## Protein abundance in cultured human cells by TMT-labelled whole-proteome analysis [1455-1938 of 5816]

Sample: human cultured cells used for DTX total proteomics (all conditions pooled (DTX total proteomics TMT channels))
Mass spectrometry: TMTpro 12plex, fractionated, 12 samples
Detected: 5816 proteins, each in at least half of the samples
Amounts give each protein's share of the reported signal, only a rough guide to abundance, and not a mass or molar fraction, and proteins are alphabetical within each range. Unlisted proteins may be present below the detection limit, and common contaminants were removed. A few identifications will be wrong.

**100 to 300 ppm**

AAAS
AAMDC
AARS2
ABCF3
ABT1
ACAD9
ACAT2
ACBD3
ACP1
ACSL4
ADD1
ADI1
ADNP
AFG2A
AK4
AKR1A1
ALCAM
ALDH2
ALDH3A2
AMPD2
ANAPC1
ANLN
ANXA11
AP2A2
AP2M1
AQR
ARFGAP2
ARMC6
ARPC4
ASPH
ATP5F1E/ATP5F1EP2
ATPAF1
ATXN2
AUP1
AURKA
BAIAP2
BCAS2
BDH2
BIRC6
BRCC3
BRD3
BTF3L4
C8orf33
CAB39
CALU
CAPN1
CARM1
CARS1
CAST
CAT
CBFB
CBX1
CCNA2
CD2AP
CDC42
CDCA8
CDH2
CDK6
CETN2
CFL2
CHAF1B
CHEK1
CHMP2B
CHTOP
CLASP2
CLPP
CLPTM1
CMAS
CNBP
CNOT3
COLGALT1
COPS6
COX15
COX5A
CPD
CPOX
CPSF2
CPT2
CRYZ
CSNK1E
CSTB
CSTF1
CTBP2
CTH
CUL5
CWC15
CWC27
CWF19L1
CZIB
DACH1
DAZAP1
DBNL
DCAF1
DCTN3
DCTPP1
DCXR
DDI2
DDT/DDTL
DDX41
DDX47
DDX49
DHCR7
DHRS4
DHX29
DHX40
DIABLO
DMAP1
DNAAF5
DNAJA3
DNAJB6
DNAJC19
DRG2
DTD1
DTYMK
DYNC1LI2
ECH1
ECI1
ECI2
EFHD2
EHD4
EIF2AK2
EIF2B1
ELOA
ENY2
EPB41L3
EPHX1
ERC1
ERCC6L
EXOC7
EXOSC5
EXOSC6
EXOSC9
FAM120A
FAM136A
FAM98A
FANCD2
FDFT1
FDPS
FHL1
FKBP2
FLOT2
GAA
GABARAPL2
GALNT2
GCSH
GDI1
GIPC1
GLA
GLG1
GLO1
GLS
GMDS
GMNN
GNAI3
GNB2
GNPDA1
GNS
GPHN
GSTK1
GTF3C2
GTF3C3
GTF3C5
HACD3
HAX1
HDDC2
HEBP2
HEXA
HEXB
HEXIM1
HGS
HINT1
HMGA2
HMGN3
HMGN5
HNRNPH2
HP1BP3
HRAS
HSD17B12
HSPBP1
HTT
HYPK
IGF2BP3
IMP4
INTS13
INTS3
IRF2BP2
ISOC1
ISY1
ITGB1
JPT1
JUP
KGD4
KIF20A
KIF22
KIN
KNOP1
KPNA1
KPNA6
LARP7
LARS2
LASP1
LCLAT1
LEMD3
LEO1
LIG1
LIG3
LRRFIP1
LSM12
LYPLA1
MAD1L1
MANF
MAP4K4
MBD3
MCTS1/MCTS2
ME1
ME2
MESD
METTL2B
MFF
MIPEP
MMGT1
MMUT
MOGS
MORF4L1
MOV10
MPST
MRM3
MRPL1
MRPL19
MRPL3
MRPL49
MRPS16
MRPS26
MRPS31
MRPS35
MRPS7
MT-CO2
MTHFD2
MTOR
MTR
MYL6
MYO6
NAE1
NCAPD3
NCAPG2
NCBP2
NDUFA7
NDUFB6
NDUFS2
NDUFS3
NDUFS6
NDUFS7
NDUFV2
NELFB
NEMF
NENF
NEPRO
NIBAN2
NIP7
NIPBL
NIPSNAP1
NKAP
NOB1
NOL7
NOL9
NOP16
NOP53
NOPCHAP1
NPLOC4
NRDC
NUDCD1
NUDT11
NUP35
NUP37
NUP58
NUSAP1
NUTF2
OBI1
OCIAD1
OGDH
OXA1L
PAFAH1B3
PAPOLA
PARN
PCBP1
PCF11
PCID2
PCLAF
PCMT1
PCYOX1
PDCL3
PDXDC1
PELP1
PFDN1
PFDN5
PFDN6
PFN2
PGLS
PGM3
PGP
PHF3
PHF5A
PIN1
PLAA
PLCG1
PLIN3
PLOD1
PM20D2
PMM2
PNO1
POLD3
POLR1C
POLR1G
POLR2H
POLR3B
POLR3C
POLRMT
PPFIA1
PPIL3
PPP1R8
PPP2R2A
PPP6C
PPWD1
PRC1
PRCC
PRKACA
PRKAR1A
PRP4K
PRPS2
PSMB2
PSMB3
PSMB6
PSMB7
PTPN11
PUM1
QNG1
QRICH1
RAB5C
RAD21
RAP1B/RAP1BL
RBBP4
RBBP5
RBM19
RBM27
RCL1
RCN2
RDH11
REXO2
RFC2
RHOG
RINT1
RIOK1
RLIG1
RNASEH2A
RNPS1
RPL38
RPL7L1
RPRD2
RPS23
RRM2
RRP36
RRP7A
RTF1
RTN4
RUFY1
SACM1L
SAMM50
SCAF8
SCAMP1
SCAMP3
SCPEP1
SEC13
SEC22B
SEC23B
SEC24A
SEC61B
SETD3
SGPL1
SH3GLB1
SLC1A5
SLC25A1
SLC25A10
SLC27A4
SLU7
SMARCC2
SMARCD2
SMPD4
SNAP23
SNAP29
SNCA
SNRPD3
SNRPF
SNX12
SNX3
SNX6
SOD2
SORD
SRCAP
SRI
SRSF2
SRSF4
SRSF5
STAT1
SUMO1
SUPV3L1
SWAP70
SYAP1
TACC3
TASOR
TBCB
TBCE
TBL2
TCAF1
TES
TFIP11
TIA1
TIMELESS
TIMM50
TIPRL
TJP2
TLE4
TMA16
TMEM109
TMEM214
TMOD3
TMX2
TNKS1BP1
TOMM40
TP53BP1
TRAPPC3
TRIM33
TRIR
TRMT1
TRRAP
TSPYL1
TTF2
TTK
TUBA1C
TUBG1/TUBG2
TWF1
TXNDC17
TXNL1
UBAP2
UBE2L3/UBE2L5
UBE2N/UBE2NL
UBE2V1
UBE3C
UBE4A
UBLCP1
UBQLN4
UCHL3
UFD1
UGP2
UQCRFS1
UQCRQ
USP19
USP36
UTP25
VAMP7
VPS26A
VPS4A
WDHD1
WDR5
WDR6
WIZ
WNK1
WTAP
XAB2
XPO7
YRDC
YTHDC1
YTHDF3
ZC3H11A
ZC3H13
ZC3H4
ZCCHC8
ZMAT2
ZMYM4
ZNF207
ZNF512
ZNF598
ZNHIT6
ZPR1
ZRANB2